**Mus musculus Ankrd31, Ankyrin repeat domain-containing protein 31**

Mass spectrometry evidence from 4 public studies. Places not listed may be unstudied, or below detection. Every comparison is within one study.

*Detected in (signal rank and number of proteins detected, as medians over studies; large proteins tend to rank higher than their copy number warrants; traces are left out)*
- kidney	no. 4300 of 8100 (2 studies, 3800 to 4800)
- liver	no. 4000 of 6300 (2 studies, 3700 to 4300)

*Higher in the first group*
- brain of C57BL/6J mice; 4 weeks vs 1 week of age: 2.3x (n=9)
- kidney of C57BL/6J mice; 4 weeks vs 1 week of age: 2.4x (n=10)

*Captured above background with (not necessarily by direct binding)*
- anti-ANKRD31 immunoprecipitates from testes of juvenile wild-type mice vs anti-ANKRD31 immunoprecipitates from testes of juvenile Ankrd31 knockout mice; anti-ANKRD31 IP from wild-type vs Ankrd31 knockout testis: quantified only in WT IP (n=2, technical repeats)